# Os04g0269600, Amine oxidase in Oryza sativa

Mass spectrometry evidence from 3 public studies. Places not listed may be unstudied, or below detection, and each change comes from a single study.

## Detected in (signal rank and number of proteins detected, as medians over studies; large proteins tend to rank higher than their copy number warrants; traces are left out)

* seedling  rank 1100 of 4200 (1 study)
* shoot (Oryza sativa with Rhizoctonia solani)  rank 1800 of 4300 (1 study)
* shoot  rank 1800 of 4300 (1 study)
* leaf  rank 4100 of 7500 (1 study)